== Homo sapiens LMNA Prelamin-A/C [P02545] (entries 1 to 261 of 1832) ==

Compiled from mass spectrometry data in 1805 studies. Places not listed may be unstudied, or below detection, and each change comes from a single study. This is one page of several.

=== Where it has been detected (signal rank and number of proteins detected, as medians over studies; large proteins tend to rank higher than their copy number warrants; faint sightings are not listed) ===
MD55A3 cells: no. 2 of 7700 (1 study)
SK-N-SH cells: no. 2 of 3300 (1 study)
SK-N-SH cells (Homo sapiens with West Nile virus): no. 3 of 3200 (1 study)
pericytes (Homo sapiens with Severe acute respiratory syndrome coronavirus 2): no. 5 of 6500 (1 study)
MDA-MB-435 cells: no. 3 of 2000 (1 study)
SK-N-SH cells (Homo sapiens with Japanese encephalitis virus): no. 4 of 3200 (1 study)
synovial membrane: no. 6 of 7000 (1 study)
fibroblasts (Homo sapiens with Human betaherpesvirus 5): no. 6 of 6900 (1 study)
pericytes (Homo sapiens with Human immunodeficiency virus 1 with Severe acute respiratory syndrome coronavirus 2): no. 6 of 6500 (1 study)
pericytes: no. 6 of 6500 (1 study)
HSMM-C3 cells: no. 5 of 4100 (1 study)
HaCaT cells (Homo sapiens with Human alphaherpesvirus 1): no. 7 of 5800 (1 study)
mesangial cells: no. 8 of 6800 (1 study)
valve interstitial cells: no. 9 of 7600 (1 study)
1321N1 cells: no. 11 of 11000 (1 study)
KM12L4a cells: no. 8 of 5600 (1 study)
bone marrow stromal stem cells: no. 7 of 3700 (1 study)
HFF-1 cells (Homo sapiens with Human betaherpesvirus 5): no. 9 of 5100 (1 study)
451Lu cells: no. 8 of 4000 (1 study)
skin mast cells: no. 7 of 2900 (1 study)
N/TERT-1 keratinocytes: no. 11 of 6900 (1 study)
Hs 766T cells: no. 7 of 2700 (1 study)
SU.86.86 cells: no. 12 of 7900 (1 study)
proximal tubular epithelial cells: no. 11 of 6400 (1 study)
RH36 cells: no. 9 of 4300 (1 study)
1BR3-hTERT cells: no. 12 of 7400 (1 study)
skin-derived mast cells: no. 9 of 4100 (1 study)
UPMD2 cells: no. 8 of 3200 (1 study)
bone marrow mesenchymal stromal cells: no. 10 of 4800 (2 studies, 4 to 16)
HFFF-TERT fibroblasts (Homo sapiens with Vaccinia virus): no. 12 of 6900 (2 studies)
breast cell lines: no. 7 of 2300 (1 study)
THP-1 cells (Homo sapiens with Mycobacterium marinum): no. 8 of 3100 (1 study)
MEL202 R625G-DEG cells: no. 13 of 7900 (1 study)
adipose tissue mast cells: no. 8 of 3000 (1 study)
BT-549 cells: no. 12 of 5900 (4 studies, 4 to 76)
HFFF-TERT fibroblasts: no. 12 of 6900 (2 studies, 12 to 13)
THP-1 macrophages (Homo sapiens with Vaccinia virus): no. 13 of 7200 (1 study)
SW48 cells: no. 9 of 3400 (1 study)
ABC-1 cells: no. 9 of 3300 (1 study)
HCA2 fibroblasts: no. 7 of 2000 (1 study)
fibroblasts: no. 12 of 5700 (6 studies, 3 to 18)
skin fibroblasts: no. 10 of 3900 (8 studies, middle half 7 to 34)
BJ-5ta cells: no. 13 of 6400 (1 study)
KYSE-270 cells: no. 15 of 8300 (1 study)
glioblastoma stem cells: no. 9 of 2900 (2 studies, 7 to 11)
Hs 578T cells: no. 12 of 5600 (2 studies, 10 to 15)
SK-MEL-28 cells: no. 14 of 7000 (2 studies, 8 to 21)
astrocytes (Homo sapiens with Human immunodeficiency virus 1 with Severe acute respiratory syndrome coronavirus 2): no. 13 of 5600 (1 study)
gingival fibroblasts (Homo sapiens with Human alphaherpesvirus 1): no. 13 of 5200 (1 study)
brown adipocytes: no. 10 of 3100 (1 study)
LS180 cells: no. 19 of 11000 (1 study)
foreskin fibroblasts: no. 10 of 3000 (3 studies, 8 to 33)
HFFF2 cells: no. 15 of 6700 (1 study)
astrocytes (Homo sapiens with Severe acute respiratory syndrome coronavirus 2): no. 14 of 5600 (1 study)
SNU-C5 cells (Homo sapiens with Escherichia coli): no. 18 of 9100 (1 study)
SNU-C5 cells: no. 17 of 8000 (1 study)
synovial fibroblasts: no. 9 of 2200 (3 studies, 7 to 56)
metastatic tumor: no. 9 of 2100 (1 study)
OVCAR-3 cells: no. 17 of 7300 (3 studies, 14 to 190)
BPH1 cells: no. 8 of 1600 (1 study)
outer foreskin: no. 5 of 600 (1 study)
medulla-derived Silk-Ovarioids: no. 5 of 580 (1 study)
testicular peritubular cells: no. 10 of 2600 (2 studies, 3 to 18)
cortex-derived Silk-Ovarioids: no. 5 of 580 (1 study)
EA.hy926 cells: no. 18 of 7900 (2 studies, 17 to 20)
testis: no. 13 of 3900 (2 studies, 6 to 20)
OE19 cells: no. 12 of 3200 (1 study)
dental pulp stem cells: no. 14 of 4400 (1 study)
pancreatic tumor epithelium: no. 12 of 3200 (1 study)
WI-38 cells: no. 11 of 2500 (1 study)
fibroblasts (Homo sapiens with Murine respirovirus): no. 19 of 7300 (1 study)
A375 cells: no. 17 of 5600 (16 studies, middle half 12 to 30)
SF188 cells: no. 12 of 2800 (1 study)
fibroblasts (Homo sapiens with human cytomegalovirus): no. 19 of 6600 (1 study)
cartilage chondrocytes: no. 13 of 3100 (1 study)
cancer-associated fibroblasts: no. 20 of 6700 (2 studies, 15 to 24)
SW1990 cells: no. 20 of 7000 (1 study)
pancreatic neuroendocrine neoplasm: no. 20 of 7000 (1 study)
urothelial tumoroids: no. 15 of 3800 (1 study)
HBLAK cells: no. 12 of 2400 (1 study)
inner foreskin: no. 6 of 580 (1 study)
osteoblasts: no. 21 of 7100 (1 study)
meibomian gland carcinoma cells: no. 16 of 3800 (1 study)
T2 cells: no. 18 of 4700 (1 study)
spleen: no. 15 of 3200 (1 study)
LN-229 cells: no. 12 of 2000 (2 studies, 11 to 13)
HFF-1 cells (Homo sapiens with Monkeypox virus): no. 15 of 3000 (1 study)
NBL-S cells: no. 17 of 3900 (1 study)
dermis: no. 13 of 2300 (3 studies, 4 to 32)
decidua: no. 12 of 1900 (1 study)
urothelial tumor cells: no. 17 of 3700 (1 study)
tumor: no. 22 of 6200 (1 study)
H1688 cells: no. 13 of 2200 (1 study)
dermal fibroblasts: no. 20 of 5300 (10 studies, middle half 16 to 38)
endothelial cells: no. 14 of 2700 (2 studies, 8 to 21)
TIG-3 cells: no. 23 of 6700 (1 study)
coronary artery smooth muscle cells: no. 17 of 3600 (2 studies, 11 to 23)
articular chondrocytes: no. 18 of 4000 (2 studies, 14 to 22)
hepatic stellate cells: no. 23 of 6400 (1 study)
Capan-2 cells: no. 18 of 3700 (2 studies, 17 to 18)
SK-N-SH cells (Homo sapiens with Severe acute respiratory syndrome coronavirus 2): no. 20 of 4600 (1 study)
NUGC cells: no. 14 of 2200 (1 study)
SNU-423 cells: no. 24 of 6600 (1 study)
chorionic villi: no. 10 of 1100 (2 studies, 8 to 12)
UPMM3 cells: no. 17 of 3200 (1 study)
IMR-90 cells: no. 26 of 7500 (1 study)
aortic smooth muscle cells: no. 22 of 5300 (1 study)
kidney endothelial cells: no. 28 of 8500 (1 study)
GAMG cells: no. 26 of 7000 (2 studies, 20 to 31)
WM239A cells: no. 26 of 7200 (1 study)
tumor pericytes: no. 23 of 5600 (1 study)
ECRF24 cells: no. 18 of 3300 (1 study)
92-1 cells: no. 17 of 2900 (1 study)
SW480 and SW620 cells: no. 19 of 3700 (1 study)
luminal progenitor cells: no. 24 of 5800 (1 study)
pancreatic tumor: no. 22 of 5100 (4 studies, 18 to 35)
ascending colon: no. 15 of 2300 (1 study)
PSN1 cells: no. 30 of 8900 (1 study)
DKFZ-BT40 cells: no. 24 of 5600 (1 study)
honeycomb cyst airway: no. 19 of 3500 (1 study)
VL-17A cells: no. 25 of 6100 (1 study)
CHP-212 cells: no. 14 of 1900 (1 study)
iPSC-derived retinal pigment epithelium: no. 28 of 7600 (1 study)
gastric cancer cell lines: no. 28 of 7500 (1 study)
HPAF-II cells: no. 17 of 2700 (3 studies, 14 to 22)
endothelial colony forming cells: no. 30 of 8300 (1 study)
UPMM2 cells: no. 18 of 3000 (1 study)
brain microvascular endothelial cells: no. 23 of 4900 (5 studies, 18 to 67)
OECM-1 cells: no. 27 of 6700 (1 study)
kidney tubular epithelial cells: no. 32 of 9200 (1 study)
Panc 10.05 cells: no. 25 of 5500 (1 study)
LS1034 cells: no. 30 of 7900 (1 study)
HT-1080 cells: no. 24 of 5000 (5 studies, 7 to 78)
mesenchymal stem cells: no. 24 of 4800 (4 studies, 9 to 51)
melanoma tumor: no. 18 of 2700 (1 study)
CuFi-5 cells: no. 21 of 3700 (1 study)
lung endothelial cells: no. 32 of 8500 (1 study)
liver sinusoidal endothelial cells: no. 29 of 6800 (1 study)
SK-OV-3 cells: no. 22 of 3900 (5 studies, 16 to 140)
choroid plexus organoids: no. 28 of 6300 (1 study)
SGBS preadipocytes: no. 18 of 2600 (1 study)
NCI-H838 cells: no. 20 of 3100 (1 study)
HFFF-TERT fibroblasts (Homo sapiens with Human betaherpesvirus 5): no. 30 of 7000 (2 studies, 18 to 42)
iris: no. 19 of 2800 (1 study)
WM-266-4 cells: no. 18 of 2500 (1 study)
AsPC-1 cells: no. 23 of 4000 (3 studies, 22 to 41)
breast lobules: no. 11 of 900 (1 study)
epidermal keratinocytes: no. 20 of 2900 (3 studies, 18 to 110)
SUM159PT cells: no. 28 of 5600 (6 studies, 18 to 110)
giant cell tumor of bone cells: no. 31 of 7000 (1 study)
DKFZ-BT66 cells: no. 28 of 5700 (1 study)
QH cells: no. 22 of 3500 (1 study)
MCF7 and T47D cells: no. 32 of 7400 (1 study)
ovarian tumor: no. 32 of 7300 (3 studies, 21 to 190)
MDA-MB-231-LM2 cells: no. 28 of 5600 (1 study)
nasal mucosa: no. 18 of 2400 (2 studies, 17 to 20)
enteroids: no. 30 of 6300 (1 study)
SCC13 cells: no. 25 of 4400 (1 study)
astrocytes: no. 24 of 4000 (3 studies, 17 to 43)
HFFF-TERT fibroblasts (Homo sapiens with human cytomegalovirus): no. 29 of 5800 (1 study)
gastric tumor tissue: no. 15 of 1500 (1 study)
SKOV3-IP1 cells: no. 31 of 6300 (1 study)
prostate cancer organoids: no. 33 of 7100 (1 study)
ERα-CALUX cells: no. 27 of 4700 (1 study)
Calu-3 cells: no. 34 of 7400 (2 studies, 7 to 61)
metastatic pancreatic ductal adenocarcinoma tumor: no. 33 of 7000 (1 study)
U-87 MG cells: no. 28 of 5200 (4 studies, 13 to 41)
pancreatic ductal adenocarcinoma xenograft (Homo sapiens with Mus musculus): no. 21 of 2800 (1 study)
MDA-MB-468 cells: no. 30 of 5600 (5 studies, 10 to 42)
brain endothelial cells: no. 37 of 8500 (1 study)
HCCLM3 cells: no. 31 of 5800 (1 study)
CD4+CCR6+ T cells: no. 29 of 5000 (1 study)
dermal lymphatic endothelial cells: no. 28 of 4600 (1 study)
HLE-B3 cells: no. 28 of 4600 (1 study)
PNT1A cells: no. 30 of 5300 (1 study)
kidney tubules: no. 29 of 5000 (1 study)
low-grade serous ovarian carcinoma cell lines: no. 31 of 5500 (1 study)
MDA-MB-231 cells: no. 27 of 4100 (40 studies, middle half 18 to 48)
lymph node: no. 19 of 2000 (1 study)
AC16 cells (Homo sapiens with Severe acute respiratory syndrome coronavirus 2): no. 28 of 4400 (1 study)
hTERT RPE-1 cells: no. 36 of 7100 (3 studies, 29 to 39)
thyroid gland: no. 27 of 4000 (3 studies, 19 to 49)
NCI-H1650 cells: no. 25 of 3300 (1 study)
bronchial epithelial cells (Homo sapiens with Severe acute respiratory syndrome-related coronavirus): no. 32 of 5400 (1 study)
A-498 cells: no. 32 of 5300 (2 studies)
LM3 cells: no. 32 of 5300 (1 study)
pancreatic cancer cells: no. 35 of 6300 (3 studies, 22 to 150)
paraganglioma: no. 26 of 3500 (1 study)
olfactory neuroepithelial cells: no. 24 of 2900 (1 study)
SiHa cells (Homo sapiens with Human papillomavirus type 16): no. 28 of 3900 (1 study)
olfactory mucosa: no. 26 of 3300 (1 study)
KM12SM cells: no. 37 of 6700 (1 study)
transplanted colon organoids: no. 31 of 4700 (1 study)
HBEC3-KT cells: no. 31 of 4600 (1 study)
Ewing sarcoma cells: no. 39 of 7300 (1 study)
colon: no. 30 of 4300 (9 studies, middle half 16 to 56)
epithelium overlying fibroblastic foci: no. 23 of 2500 (1 study)
HPAC cells: no. 30 of 4300 (2 studies, 21 to 39)
iPSC-derived astrocytes (Homo sapiens with JC polyomavirus): no. 40 of 7600 (1 study)
iPSC-derived astrocytes: no. 38 of 6800 (4 studies, 12 to 130)
lung tumor: no. 32 of 4700 (5 studies, 14 to 77)
NCI-H929 cells: no. 43 of 8500 (1 study)
lung airway cells: no. 18 of 1500 (1 study)
ovarian carcinoma: no. 31 of 4400 (1 study)
fibroblastic foci: no. 21 of 2000 (2 studies, 19 to 23)
HaCaT cells: no. 22 of 2200 (10 studies, middle half 14 to 51)
ovarian clear cell carcinoma cells: no. 37 of 6100 (1 study)
H1975 cells: no. 26 of 3000 (1 study)
BT12 cells: no. 23 of 2400 (1 study)
EBC-1 cells: no. 34 of 5000 (2 studies, 10 to 57)
placental villi: no. 27 of 3200 (1 study)
placental villi (Homo sapiens with Zika virus): no. 27 of 3200 (1 study)
placenta barrier model: no. 40 of 7000 (1 study)
bronchial epithelial cells (Homo sapiens with Severe acute respiratory syndrome coronavirus 2): no. 35 of 5400 (1 study)
ACHN cells: no. 28 of 3400 (1 study)
PEO1 cells: no. 38 of 6300 (1 study)
SK-N-BE(2) cells (Homo sapiens with Human alphaherpesvirus 3): no. 36 of 5600 (1 study)
HCT116 cells: no. 35 of 5300 (33 studies, middle half 29 to 70)
HFFF2 cells (Homo sapiens with Human betaherpesvirus 5): no. 40 of 6800 (1 study)
Huh7 cells (Homo sapiens with SARS coronavirus): no. 39 of 6500 (1 study)
NCM460 cells: no. 18 of 1300 (1 study)
SCC-25 cells: no. 28 of 3300 (1 study)
A549 cells (Homo sapiens with Human adenovirus C serotype 5): no. 37 of 5600 (1 study)
skin dermal-epidermal junction: no. 15 of 920 (1 study)
KM12 cells: no. 37 of 5500 (2 studies, 17 to 57)
3D bone model: no. 29 of 3300 (1 study)
SNU-387 cells: no. 40 of 6300 (2 studies, 21 to 59)
myoblasts (Homo sapiens with Zika virus): no. 29 of 3300 (1 study)
HSC-6 cells: no. 29 of 3200 (1 study)
internal thoracic artery endothelial cells: no. 28 of 3000 (1 study)
aortic endothelial cells: no. 40 of 6100 (2 studies, 34 to 46)
osteosarcoma cells: no. 43 of 7100 (1 study)
EGI-1 cells: no. 39 of 5800 (1 study)
cardiac endothelial cells: no. 47 of 8400 (1 study)
adrenal gland: no. 41 of 6300 (3 studies, 33 to 130)
OMM2.5 cells: no. 30 of 3400 (1 study)
adipose-derived stem cells: no. 29 of 3100 (1 study)
AGS cells: no. 38 of 5300 (3 studies, 36 to 47)
patient-derived tumoroids: no. 43 of 6600 (1 study)
H441 cells: no. 46 of 7600 (3 studies, 16 to 68)
A375R cells: no. 40 of 5600 (1 study)
cervical squamous cell carcinoma cells: no. 43 of 6300 (1 study)
HUVEC: no. 42 of 6000 (7 studies, 16 to 470)
THP-1 cells (Homo sapiens with Semliki Forest virus): no. 38 of 4900 (1 study)
anterior lens capsule: no. 40 of 5500 (1 study)
bronchial epithelial cells: no. 33 of 3700 (3 studies, 30 to 53)
HepAD38 cells: no. 36 of 4400 (1 study)
Tig120 fibroblasts: no. 32 of 3500 (1 study)
glomeruli: no. 14 of 610 (4 studies, 8 to 47)
small airway: no. 28 of 2600 (1 study)
limbal epithelial stem cells: no. 35 of 4100 (1 study)
bone marrow-derived mesenchymal stromal cells: no. 14 of 650 (1 study)
SW480 cells: no. 43 of 6100 (8 studies, middle half 20 to 75)
A549-hACE2 cells (Homo sapiens with Severe acute respiratory syndrome coronavirus 2): no. 45 of 6700 (1 study)
MFM223 and MDA-MB-231 cells: no. 46 of 6900 (1 study)
urothelial cells (Homo sapiens with BK polyomavirus): no. 48 of 7500 (1 study)
urothelial cells: no. 48 of 7500 (1 study)
MRC-5 cells: no. 33 of 3500 (3 studies, 14 to 69)
cardiac fibroblasts: no. 32 of 3200 (2 studies, 22 to 41)
A1847 cells: no. 37 of 4400 (1 study)
PL45 cells: no. 28 of 2500 (1 study)